Title: Proteome of microvesicles from resting human platelets (rows 1–466 of 2801)

Washed platelets pooled from healthy donors were kept resting. Microvesicles they shed were collected by differential centrifugation: cells and larger particles were removed first, and the vesicles were then pelleted at 10,000 g. Microvesicles bud outward from the plasma membrane and carry membrane and cytoplasmic proteins of their parent cell.

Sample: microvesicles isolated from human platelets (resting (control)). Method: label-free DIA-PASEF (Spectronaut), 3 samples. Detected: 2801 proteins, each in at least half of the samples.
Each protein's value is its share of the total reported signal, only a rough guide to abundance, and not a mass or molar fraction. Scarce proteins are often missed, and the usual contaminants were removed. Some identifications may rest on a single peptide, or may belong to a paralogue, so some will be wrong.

rank,symbol,name,share (%)
1,ALB,Albumin,4.5
2,ACTB,"Actin, cytoplasmic 1",2.5
3,APOA1,Apolipoprotein A-I,1.6
4,FLNA,Filamin-A,1.5
5,TLN1,Talin-1,1.3
6,TUBB4B,Tubulin beta-4B chain,1.3
7,ITGA2B,Integrin alpha-IIb,1.2
8,F13A1,Coagulation factor XIII A chain,1.2
9,FGG,Fibrinogen gamma chain,1.2
10,ITGB3,Integrin beta-3,1.1
11,FERMT3,Fermitin family homolog 3,1.1
12,THBS1,Thrombospondin-1,1
13,YWHAZ,14-3-3 protein zeta/delta,1
14,PFN1,Profilin-1,0.98
15,MYH9,Myosin-9,0.89
16,TAGLN2,Transgelin-2,0.87
17,FGA,Fibrinogen alpha chain,0.85
18,ACTN1,Alpha-actinin-1,0.83
19,MYH10,Myosin-10,0.82
20,IGHG1,Immunoglobulin heavy constant gamma 1,0.81
21,GAPDH,Glyceraldehyde-3-phosphate dehydrogenase,0.77
22,TUBA1B,Tubulin alpha-1B chain,0.76
23,ACTN4,Alpha-actinin-4,0.7
24,GSN,Gelsolin,0.69
25,GSTO1,Glutathione S-transferase omega-1,0.69
26,YWHAB,14-3-3 protein beta/alpha,0.67
27,PRDX6,Peroxiredoxin-6,0.65
28,IGKC,Immunoglobulin kappa constant,0.63
29,IGLC3,Immunoglobulin lambda constant 3,0.63
30,MYL6B,Myosin light chain 6B,0.63
31,FGB,Fibrinogen beta chain,0.62
32,CAP1,Adenylyl cyclase-associated protein 1,0.59
33,TUBB1,Tubulin beta-1 chain,0.57
34,ALDOA,Fructose-bisphosphate aldolase A,0.56
35,VCL,Vinculin,0.55
36,STOM,Stomatin,0.54
37,PARVB,Beta-parvin,0.51
38,RSU1,Ras suppressor protein 1,0.49
39,ACTA2,"Actin, aortic smooth muscle",0.48
40,ENO1,Alpha-enolase,0.46
41,IGHG2,Immunoglobulin heavy constant gamma 2,0.46
42,ILK,Scaffold protein ILK,0.46
43,PKM,Pyruvate kinase PKM,0.44
44,PDLIM1,PDZ and LIM domain protein 1,0.43
45,TPM2,Tropomyosin beta chain,0.42
46,PF4V1,Platelet factor 4 variant,0.42
47,GP1BA,Platelet glycoprotein Ib alpha chain,0.42
48,PPIA,Peptidyl-prolyl cis-trans isomerase A,0.41
49,ZYX,Zyxin,0.41
50,RDX,Radixin,0.4
51,HSPA2,Heat shock-related 70 kDa protein 2,0.39
52,C3,Complement C3,0.37
53,RPS27A,Ubiquitin-ribosomal protein eS31 fusion protein,0.37
54,RAB35,Ras-related protein Rab-35,0.36
55,FLNB,Filamin-B,0.35
56,VASP,Vasodilator-stimulated phosphoprotein,0.35
57,CAVIN2,Caveolae-associated protein 2,0.34
58,TPM4,Tropomyosin alpha-4 chain,0.33
59,PPBP,Platelet basic protein,0.33
60,RAP1B,Ras-related protein Rap-1b,0.33
61,CAPZA1,F-actin-capping protein subunit alpha-1,0.33
62,FARSA,Phenylalanine--tRNA ligase alpha subunit,0.32
63,TPM3,Tropomyosin alpha-3 chain,0.32
64,HLA-A,"HLA class I histocompatibility antigen, A alpha chain",0.3
65,IGHM,Immunoglobulin heavy constant mu,0.3
66,SLC2A3,"Solute carrier family 2, facilitated glucose transporter member 3",0.3
67,MYL12A,Myosin regulatory light chain 12A,0.3
68,TUBB,Tubulin beta chain,0.3
69,CD9,CD9 antigen,0.28
70,TF,Serotransferrin,0.28
71,MYL6,Myosin light polypeptide 6,0.27
72,PLEK,Pleckstrin,0.27
73,ATP5F1B,"ATP synthase F(1) complex subunit beta, mitochondrial",0.27
74,GC,Vitamin D-binding protein,0.26
75,CFL1,Cofilin-1,0.26
76,GP5,Platelet glycoprotein V,0.26
77,WDR1,WD repeat-containing protein 1,0.25
78,F11R,Junctional adhesion molecule A,0.25
79,EHD3,EH domain-containing protein 3,0.24
80,ARPC4,Actin-related protein 2/3 complex subunit 4,0.24
81,FKBP4,Peptidyl-prolyl cis-trans isomerase FKBP4,0.24
82,TUBA4A,Tubulin alpha-4A chain,0.23
83,USP17L5/USP17L15/USP17L10/…,Ubiquitin carboxyl-terminal hydrolase 17-like protein 5,0.23
84,RAB7A,Ras-related protein Rab-7a,0.23
85,IDH2,"Isocitrate dehydrogenase [NADP], mitochondrial",0.23
86,LDHB,L-lactate dehydrogenase B chain,0.22
87,MPIG6B,Megakaryocyte and platelet inhibitory receptor G6b,0.22
88,CORO1A,Coronin-1A,0.22
89,NRGN,Neurogranin,0.22
90,CALD1,Caldesmon,0.21
91,CLIC1,Chloride intracellular channel protein 1,0.21
92,PDIA3,Protein disulfide-isomerase A3,0.21
93,GP1BB,Platelet glycoprotein Ib beta chain,0.21
94,CAPN1,Calpain-1 catalytic subunit,0.2
95,CCDC148,Coiled-coil domain-containing protein 148,0.2
96,ARHGDIB,Rho GDP-dissociation inhibitor 2,0.2
97,HSPA8,Heat shock cognate 71 kDa protein,0.2
98,TREML1,Trem-like transcript 1 protein,0.19
99,HP,Haptoglobin,0.19
100,VCP,Transitional endoplasmic reticulum ATPase,0.18
101,TPI1,Triosephosphate isomerase,0.18
102,ACTBL2,Beta-actin-like protein 2,0.18
103,LDHA,L-lactate dehydrogenase A chain,0.18
104,F5,Coagulation factor V,0.18
105,MMRN1,Multimerin-1,0.18
106,CORO1C,Coronin-1C,0.18
107,LIMS1,LIM and senescent cell antigen-like-containing domain protein 1,0.17
108,CSRP1,Cysteine and glycine-rich protein 1,0.17
109,ACTR3,Actin-related protein 3,0.17
110,SLC4A1,Band 3 anion transport protein,0.17
111,SH3BGRL3,SH3 domain-binding glutamic acid-rich-like protein 3,0.17
112,PPARD,Peroxisome proliferator-activated receptor delta,0.17
113,NXF3,Nuclear RNA export factor 3,0.16
114,ZNF134,Zinc finger protein 134,0.16
115,SLC25A5,ADP/ATP translocase 2,0.16
116,HPX,Hemopexin,0.16
117,PPIF,"Peptidyl-prolyl cis-trans isomerase F, mitochondrial",0.16
118,RAB11B,Ras-related protein Rab-11B,0.16
119,HSPB1,Heat shock protein beta-1,0.16
120,HSP90AA1,Heat shock protein HSP 90-alpha,0.15
121,GNAQ,Guanine nucleotide-binding protein G(q) subunit alpha,0.15
122,HNRNPK,Heterogeneous nuclear ribonucleoprotein K,0.15
123,NME2,Nucleoside diphosphate kinase B,0.15
124,HSPA5,Endoplasmic reticulum chaperone BiP,0.15
125,PF4,Platelet factor 4,0.15
126,CALR,Calreticulin,0.15
127,PGK1,Phosphoglycerate kinase 1,0.15
128,A2M,Alpha-2-macroglobulin,0.15
129,USP19,Ubiquitin carboxyl-terminal hydrolase 19,0.15
130,B2M,Beta-2-microglobulin,0.15
131,PDIA6,Protein disulfide-isomerase A6,0.15
132,HSPA1A/HSPA1B,Heat shock 70 kDa protein 1A,0.14
133,RAB27B,Ras-related protein Rab-27B,0.14
134,ARHGDIA,Rho GDP-dissociation inhibitor 1,0.14
135,CLU,Clusterin,0.14
136,CAMKK2,Calcium/calmodulin-dependent protein kinase kinase 2,0.14
137,PNP,Purine nucleoside phosphorylase,0.14
138,SOD2,"Superoxide dismutase [Mn], mitochondrial",0.14
139,TUBB2A,Tubulin beta-2A chain,0.13
140,SOD1,Superoxide dismutase [Cu-Zn],0.13
141,POTEI,POTE ankyrin domain family member I,0.13
142,ARPC2,Actin-related protein 2/3 complex subunit 2,0.13
143,CTTN,Src substrate cortactin,0.13
144,RTN4,Reticulon-4,0.12
145,PPIB,Peptidyl-prolyl cis-trans isomerase B,0.12
146,TUBA4B,Tubulin-like protein alpha-4B,0.12
147,P4HB,Protein disulfide-isomerase,0.12
148,MYL4,Myosin light chain 4,0.12
149,YWHAH,14-3-3 protein eta,0.12
150,LTF,Lactotransferrin,0.12
151,CANX,Calnexin,0.12
152,ORM1,Alpha-1-acid glycoprotein 1,0.12
153,GNB2,Guanine nucleotide-binding protein G(I)/G(S)/G(T) subunit beta-2,0.11
154,ARF3/ARF1,ADP-ribosylation factor 3,0.11
155,ATP2A3,Sarcoplasmic/endoplasmic reticulum calcium ATPase 3,0.11
156,HSP90B1,Endoplasmin,0.11
157,IGHA1,Immunoglobulin heavy constant alpha 1,0.11
158,TBXAS1,Thromboxane-A synthase,0.11
159,PRDX5,"Peroxiredoxin-5, mitochondrial",0.11
160,PECAM1,Platelet endothelial cell adhesion molecule,0.11
161,PDLIM7,PDZ and LIM domain protein 7,0.11
162,S100A8,Protein S100-A8,0.1
163,YWHAQ,14-3-3 protein theta,0.1
164,GSTP1,Glutathione S-transferase P,0.1
165,IGHA2,Immunoglobulin heavy constant alpha 2,0.1
166,YES1,Tyrosine-protein kinase Yes,0.1
167,SERPINA1,Alpha-1-antitrypsin,0.1
168,RASA3,Ras GTPase-activating protein 3,0.1
169,GPX1,Glutathione peroxidase 1,0.1
170,YWHAG,14-3-3 protein gamma,0.1
171,TXN,Thioredoxin,0.099
172,NBAS,NBAS subunit of NRZ tethering complex,0.096
173,HLA-B,"HLA class I histocompatibility antigen, B alpha chain",0.096
174,G6PD,Glucose-6-phosphate 1-dehydrogenase,0.095
175,CYB5R3,NADH-cytochrome b5 reductase 3,0.095
176,PPP1CA,Serine/threonine-protein phosphatase PP1-alpha catalytic subunit,0.093
177,VTN,Vitronectin,0.093
178,LASP1,LIM and SH3 domain protein 1,0.092
179,APOB,Apolipoprotein B-100,0.091
180,GNAI2,Guanine nucleotide-binding protein G(i) subunit alpha-2,0.09
181,GP9,Platelet glycoprotein IX,0.09
182,STX11,Syntaxin-11,0.089
183,DNM1L,Dynamin-1-like protein,0.089
184,NHERF1,Na(+)/H(+) exchange regulatory cofactor NHE-RF1,0.088
185,SLC25A3,Solute carrier family 25 member 3,0.088
186,BIN2,Bridging integrator 2,0.088
187,SERPINB1,Leukocyte elastase inhibitor,0.088
188,VWF,von Willebrand factor,0.088
189,MSN,Moesin,0.087
190,VDAC3,Non-selective voltage-gated ion channel VDAC3,0.087
191,ARL6IP5,PRA1 family protein 3,0.086
192,FHL1,Four and a half LIM domains protein 1,0.086
193,YWHAE,14-3-3 protein epsilon,0.085
194,SAR1B,Small COPII coat GTPase SAR1B,0.083
195,ACTA1,"Actin, alpha skeletal muscle",0.083
196,LTBP1,Latent-transforming growth factor beta-binding protein 1,0.082
197,DMTN,Dematin,0.082
198,FYB1,FYN-binding protein 1,0.081
199,CLTC,Clathrin heavy chain 1,0.079
200,GNA13,Guanine nucleotide-binding protein subunit alpha-13,0.079
201,PRDX3,"Thioredoxin-dependent peroxide reductase, mitochondrial",0.079
202,PSME1,Proteasome activator complex subunit 1,0.079
203,SACM1L,Phosphatidylinositol-3-phosphatase SAC1,0.077
204,UGP2,UTP--glucose-1-phosphate uridylyltransferase,0.074
205,RAB6A,Ras-related protein Rab-6A,0.073
206,SRGN,Serglycin,0.072
207,UNC13D,Protein unc-13 homolog D,0.071
208,ARHGAP1,Rho GTPase-activating protein 1,0.071
209,CAPZB,F-actin-capping protein subunit beta,0.071
210,AHSG,Alpha-2-HS-glycoprotein,0.07
211,TUBA8,Tubulin alpha-8 chain,0.069
212,RAB3D,Ras-related protein Rab-3D,0.069
213,IGLL5,Immunoglobulin lambda-like polypeptide 5,0.069
214,APRT,Adenine phosphoribosyltransferase,0.069
215,SNAP23,Synaptosomal-associated protein 23,0.068
216,DIAPH1,Protein diaphanous homolog 1,0.067
217,SERPINC1,Antithrombin-III,0.067
218,PRKACA,cAMP-dependent protein kinase catalytic subunit alpha,0.067
219,ARHGAP18,Rho GTPase-activating protein 18,0.066
220,IGHG4,Immunoglobulin heavy constant gamma 4,0.066
221,TUBAL3,Tubulin alpha chain-like 3,0.065
222,GPI,Glucose-6-phosphate isomerase,0.065
223,SPARC,SPARC,0.065
224,HSPD1,"60 kDa heat shock protein, mitochondrial",0.065
225,ARPC1B,Actin-related protein 2/3 complex subunit 1B,0.064
226,BLMH,Bleomycin hydrolase,0.064
227,PTPN6,Tyrosine-protein phosphatase non-receptor type 6,0.064
228,PGAM1,Phosphoglycerate mutase 1,0.063
229,ATP2A1,Sarcoplasmic/endoplasmic reticulum calcium ATPase 1,0.063
230,MYLK,"Myosin light chain kinase, smooth muscle",0.063
231,SERPINA3,Alpha-1-antichymotrypsin,0.063
232,S100A4,Protein S100-A4,0.063
233,HRG,Histidine-rich glycoprotein,0.062
234,INF2,Inverted formin-2,0.062
235,IQGAP2,Ras GTPase-activating-like protein IQGAP2,0.062
236,EMD,Emerin,0.061
237,RAB14,Ras-related protein Rab-14,0.061
238,MGLL,Monoglyceride lipase,0.06
239,ARPC3,Actin-related protein 2/3 complex subunit 3,0.06
240,ZNF587B,Zinc finger protein 587B,0.06
241,PGD,"6-phosphogluconate dehydrogenase, decarboxylating",0.06
242,ANXA5,Annexin A5,0.06
243,UBE2L3,Ubiquitin-conjugating enzyme E2 L3,0.06
244,GDI2,Rab GDP dissociation inhibitor beta,0.06
245,EEF1G,Elongation factor 1-gamma,0.059
246,ITGA2,Integrin alpha-2,0.059
247,EHD1,EH domain-containing protein 1,0.059
248,FN1,Fibronectin,0.059
249,SERPINB9,Serpin B9,0.059
250,PHB2,Prohibitin-2,0.058
251,SNCA,Alpha-synuclein,0.058
252,SLMAP,Sarcolemmal membrane-associated protein,0.058
253,RAB10,Ras-related protein Rab-10,0.058
254,EEF1A1,Elongation factor 1-alpha 1,0.058
255,RTN3,Reticulon-3,0.058
256,PDCD10,Programmed cell death protein 10,0.057
257,CA2,Carbonic anhydrase 2,0.056
258,ENO2,Gamma-enolase,0.056
259,ITIH4,Inter-alpha-trypsin inhibitor heavy chain H4,0.056
260,CAT,Catalase,0.056
261,TPM1,Tropomyosin alpha-1 chain,0.055
262,ADAM10,Disintegrin and metalloproteinase domain-containing protein 10,0.055
263,S100A9,Protein S100-A9,0.055
264,ITGB1,Integrin beta-1,0.055
265,RAB5C,Ras-related protein Rab-5C,0.054
266,MOB1B,MOB kinase activator 1B,0.054
267,ANK1,Ankyrin-1,0.054
268,UBA1,Ubiquitin-like modifier-activating enzyme 1,0.054
269,LCP2,Lymphocyte cytosolic protein 2,0.054
270,RASGRP2,RAS guanyl-releasing protein 2,0.053
271,ITGA6,Integrin alpha-6,0.052
272,MYCT1,Myc target protein 1,0.052
273,PEBP1,Phosphatidylethanolamine-binding protein 1,0.052
274,C4A,Complement C4-A,0.052
275,VAPB,Vesicle-associated membrane protein-associated protein B/C,0.052
276,PTPA,Serine/threonine-protein phosphatase 2A activator,0.052
277,NAP1L1,Nucleosome assembly protein 1-like 1,0.051
278,MYADM,Myeloid-associated differentiation marker,0.051
279,BIN1,Myc box-dependent-interacting protein 1,0.051
280,ATP2A2,Sarcoplasmic/endoplasmic reticulum calcium ATPase 2,0.051
281,CYFIP1,Cytoplasmic FMR1-interacting protein 1,0.05
282,STIP1,Stress-induced-phosphoprotein 1,0.05
283,TTR,Transthyretin,0.05
284,AKR7L,Aflatoxin B1 aldehyde reductase member 4,0.05
285,PYGB,"Glycogen phosphorylase, brain form",0.049
286,MDH2,"Malate dehydrogenase, mitochondrial",0.049
287,CDC42,Cell division control protein 42 homolog,0.049
288,TMEM109,Voltage-gated monoatomic cation channel TMEM109,0.049
289,ATP5MF,"ATP synthase F(0) complex subunit f, mitochondrial",0.049
290,RAB8A,Ras-related protein Rab-8A,0.049
291,CCT6A,T-complex protein 1 subunit zeta,0.048
292,HBD,Hemoglobin subunit delta,0.048
293,CD36,Platelet glycoprotein 4,0.048
294,DOK1,Docking protein 1,0.048
295,PAFAH1B2,Platelet-activating factor acetylhydrolase IB subunit alpha2,0.048
296,RPN1,Dolichyl-diphosphooligosaccharide--protein glycosyltransferase subunit 1,0.048
297,CYCS,Cytochrome c,0.048
298,TUBA3E,Tubulin alpha-3E chain,0.047
299,CRKL,Crk-like protein,0.047
300,UBA7,Ubiquitin-like modifier-activating enzyme 7,0.047
301,CPNE8,Copine-8,0.047
302,CAPZA2,F-actin-capping protein subunit alpha-2,0.047
303,GNA11,Guanine nucleotide-binding protein subunit alpha-11,0.047
304,MYL9,Myosin regulatory light polypeptide 9,0.046
305,CCL5,C-C motif chemokine 5,0.046
306,IGHG3,Immunoglobulin heavy constant gamma 3,0.046
307,HPSE,Heparanase,0.046
308,SEPTIN7,Septin-7,0.046
309,ACTR2,Actin-related protein 2,0.046
310,KIF2A,Kinesin-like protein KIF2A,0.046
311,ANXA7,Annexin A7,0.045
312,CCT8,T-complex protein 1 subunit theta,0.045
313,FLII,Protein flightless-1 homolog,0.045
314,ARRB1,Beta-arrestin-1,0.045
315,CD151,CD151 antigen,0.045
316,CS,"Citrate synthase, mitochondrial",0.045
317,MAPRE1,Microtubule-associated protein RP/EB family member 1,0.044
318,HSD17B4,Peroxisomal multifunctional enzyme type 2,0.044
319,RALB,Ras-related protein Ral-B,0.044
320,LY6G6F,Lymphocyte antigen 6 complex locus protein G6f,0.043
321,GRB2,Growth factor receptor-bound protein 2,0.043
322,KNG1,Kininogen-1,0.043
323,GSR,"Glutathione reductase, mitochondrial",0.043
324,AMPD2,AMP deaminase 2,0.043
325,PTPRJ,Receptor-type tyrosine-protein phosphatase eta,0.043
326,PTGS1,Prostaglandin G/H synthase 1,0.042
327,APOD,Apolipoprotein D,0.042
328,RAB6B,Ras-related protein Rab-6B,0.042
329,DNM2,Dynamin-2,0.042
330,TTC23L,Tetratricopeptide repeat protein 23-like,0.041
331,STK24,Serine/threonine-protein kinase 24,0.041
332,GP6,Platelet glycoprotein VI,0.041
333,PRDX2,Peroxiredoxin-2,0.04
334,ARHGAP6,Rho GTPase-activating protein 6,0.04
335,RDH11,Retinol dehydrogenase 11,0.04
336,PGRMC1,Membrane-associated progesterone receptor component 1,0.04
337,DBNL,Drebrin-like protein,0.04
338,PSTPIP2,Proline-serine-threonine phosphatase-interacting protein 2,0.039
339,GTPBP2,GTP-binding protein 2,0.039
340,LCP1,Plastin-2,0.039
341,ITIH2,Inter-alpha-trypsin inhibitor heavy chain H2,0.039
342,ARF4,ADP-ribosylation factor 4,0.039
343,AK1,Adenylate kinase isoenzyme 1,0.038
344,APOA4,Apolipoprotein A-IV,0.038
345,SELP,P-selectin,0.038
346,PYGM,"Glycogen phosphorylase, muscle form",0.038
347,ALOX12,Polyunsaturated fatty acid lipoxygenase ALOX12,0.038
348,CNDP2,Cytosolic non-specific dipeptidase,0.038
349,UBE2V2,Ubiquitin-conjugating enzyme E2 variant 2,0.038
350,PRKG1,cGMP-dependent protein kinase 1,0.038
351,TUBB3,Tubulin beta-3 chain,0.037
352,MAPRE2,Microtubule-associated protein RP/EB family member 2,0.037
353,PFKP,"ATP-dependent 6-phosphofructokinase, platelet type",0.037
354,MPP1,55 kDa erythrocyte membrane protein,0.037
355,CFB,Complement factor B,0.037
356,CD84,SLAM family member 5,0.037
357,TCP1,T-complex protein 1 subunit alpha,0.037
358,MDH1,"Malate dehydrogenase, cytoplasmic",0.036
359,SH3BGRL,Adapter SH3BGRL,0.036
360,FHOD1,FH1/FH2 domain-containing protein 1,0.036
361,TYMP,Thymidine phosphorylase,0.036
362,TPP2,Tripeptidyl-peptidase 2,0.036
363,ISOC1,Isochorismatase domain-containing protein 1,0.036
364,HYOU1,Hypoxia up-regulated protein 1,0.036
365,LRBA,Lipopolysaccharide-responsive and beige-like anchor protein,0.036
366,PIP4K2A,Phosphatidylinositol 5-phosphate 4-kinase type-2 alpha,0.036
367,RAB1B,Ras-related protein Rab-1B,0.036
368,F2RL3,Proteinase-activated receptor 4,0.036
369,CAP2,Adenylyl cyclase-associated protein 2,0.035
370,IGLV3-10,Immunoglobulin lambda variable 3-10,0.035
371,SLC44A1,Choline transporter-like protein 1,0.035
372,ATP5PB,"ATP synthase peripheral stalk subunit b, mitochondrial",0.035
373,ATP5F1A,"ATP synthase F(1) complex subunit alpha, mitochondrial",0.035
374,PCBP1,Poly(rC)-binding protein 1,0.035
375,PDE5A,"cGMP-specific 3',5'-cyclic phosphodiesterase",0.035
376,ANXA3,Annexin A3,0.035
377,ACLY,ATP-citrate synthase,0.035
378,TALDO1,Transaldolase,0.035
379,A1BG,Alpha-1B-glycoprotein,0.034
380,HSPA9,"Stress-70 protein, mitochondrial",0.034
381,ABI1,Abl interactor 1,0.034
382,CORO1B,Coronin-1B,0.034
383,NCKAP1,Nck-associated protein 1,0.034
384,TPD52L2,Tumor protein D54,0.034
385,SEPTIN2,Septin-2,0.034
386,DDOST,Dolichyl-diphosphooligosaccharide--protein glycosyltransferase 48 kDa subunit,0.034
387,ERP29,Endoplasmic reticulum resident protein 29,0.034
388,APOE,Apolipoprotein E,0.033
389,PDGFB,Platelet-derived growth factor subunit B,0.033
390,NKTR,NK-tumor recognition protein,0.033
391,PFKL,"ATP-dependent 6-phosphofructokinase, liver type",0.033
392,APP,Amyloid-beta precursor protein,0.033
393,EIF4A2,Eukaryotic initiation factor 4A-II,0.033
394,SULT1A1,Sulfotransferase 1A1,0.033
395,GMPR,GMP reductase 1,0.033
396,NNT,"NAD(P) transhydrogenase, mitochondrial",0.033
397,MAVS,Mitochondrial antiviral-signaling protein,0.033
398,CMTM6,CKLF-like MARVEL transmembrane domain-containing protein 6,0.032
399,ST13,Hsc70-interacting protein,0.032
400,TXNDC5,Thioredoxin domain-containing protein 5,0.032
401,DBN1,Drebrin,0.032
402,PPM1A,Protein phosphatase 1A,0.032
403,BTK,Tyrosine-protein kinase BTK,0.032
404,FABP5,Fatty acid-binding protein 5,0.031
405,LAMP2,Lysosome-associated membrane glycoprotein 2,0.031
406,SRC,Proto-oncogene tyrosine-protein kinase Src,0.031
407,ANXA11,Annexin A11,0.031
408,NCK2,Cytoplasmic protein NCK2,0.031
409,ORM2,Alpha-1-acid glycoprotein 2,0.031
410,CP,Ceruloplasmin,0.031
411,ESYT1,Extended synaptotagmin-1,0.031
412,PDIA5,Protein disulfide-isomerase A5,0.031
413,NME1,Nucleoside diphosphate kinase A,0.031
414,MAOB,Amine oxidase [flavin-containing] B,0.031
415,STXBP2,Syntaxin-binding protein 2,0.031
416,TMOD3,Tropomodulin-3,0.03
417,ABHD16A,Phosphatidylserine lipase ABHD16A,0.03
418,CASS4,Cas scaffolding protein family member 4,0.03
419,VAPA,Vesicle-associated membrane protein-associated protein A,0.03
420,TKT,Transketolase,0.03
421,PDIA4,Protein disulfide-isomerase A4,0.03
422,RAP1A,Ras-related protein Rap-1A,0.03
423,SERPING1,Plasma protease C1 inhibitor,0.03
424,PRUNE1,Exopolyphosphatase PRUNE1,0.03
425,NPEPPS,Puromycin-sensitive aminopeptidase,0.03
426,CBL,E3 ubiquitin-protein ligase CBL,0.03
427,CNN2,Calponin-2,0.03
428,TST,Thiosulfate sulfurtransferase,0.03
429,AP2A1,AP-2 complex subunit alpha-1,0.03
430,ARHGAP45,Rho GTPase-activating protein 45,0.03
431,OLA1,Obg-like ATPase 1,0.03
432,UBE2V1,Ubiquitin-conjugating enzyme E2 variant 1,0.03
433,VAMP2,Vesicle-associated membrane protein 2,0.029
434,CMIP,C-Maf-inducing protein,0.029
435,PGM1,Phosphoglucomutase-1,0.029
436,GRAP2,GRB2-related adapter protein 2,0.029
437,NAPA,Alpha-soluble NSF attachment protein,0.029
438,ARF5,ADP-ribosylation factor 5,0.029
439,PARVA,Alpha-parvin,0.029
440,SEPTIN11,Septin-11,0.029
441,VDAC1,Non-selective voltage-gated ion channel VDAC1,0.029
442,SAA4,Serum amyloid A-4 protein,0.029
443,GARS1,Glycine--tRNA ligase,0.029
444,ENDOD1,Endonuclease domain-containing 1 protein,0.029
445,RASA1,Ras GTPase-activating protein 1,0.029
446,CSK,Tyrosine-protein kinase CSK,0.028
447,GET3,ATPase GET3,0.028
448,PRDX1,Peroxiredoxin-1,0.028
449,SYK,Tyrosine-protein kinase SYK,0.028
450,UBASH3B,Ubiquitin-associated and SH3 domain-containing protein B,0.028
451,HSP90AB1,Heat shock protein HSP 90-beta,0.028
452,CAPNS1,Calpain small subunit 1,0.028
453,AK2,"Adenylate kinase 2, mitochondrial",0.028
454,MLEC,Malectin,0.028
455,EIF4A1,Eukaryotic initiation factor 4A-I,0.028
456,TMEM40,Transmembrane protein 40,0.028
457,WDR44,WD repeat-containing protein 44,0.028
458,LGALSL,Galectin-related protein,0.028
459,IGKV4-1,Immunoglobulin kappa variable 4-1,0.028
460,EMILIN1,EMILIN-1,0.028
461,PLG,Plasminogen,0.027
462,RGS10,Regulator of G-protein signaling 10,0.027
463,SYTL4,Synaptotagmin-like protein 4,0.027
464,PRKAR1A,cAMP-dependent protein kinase type I-alpha regulatory subunit,0.027
465,STIM1,Stromal interaction molecule 1,0.027
466,SARS1,"Serine--tRNA ligase, cytoplasmic",0.027

Albumin ranks first, and apolipoprotein A-I and immunoglobulin chains also rank high. These are plasma proteins that often co-sediment with vesicles in differential centrifugation, so the preparation is evidently contaminated with plasma proteins and they are probably not vesicle cargo. Platelet adhesion and cytoskeletal proteins are also abundant, including integrin alpha-IIb/beta-3, talin-1, kindlin-3, filamin A and thrombospondin-1. The replicates come from platelets pooled from several donors, so they are not independent individuals.